Trypanosoma cruzi Biotin/lipoate protein ligase, putative (Tc00.1047053509749.10)

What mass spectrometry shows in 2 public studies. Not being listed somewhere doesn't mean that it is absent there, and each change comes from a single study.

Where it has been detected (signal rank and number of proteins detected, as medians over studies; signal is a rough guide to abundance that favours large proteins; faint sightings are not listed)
  cultured cells [rank 710 of 1900 (1 study)]
  epimastigotes [rank 1800 of 7500 (1 study)]
  amastigotes [rank 2300 of 4700 (1 study)]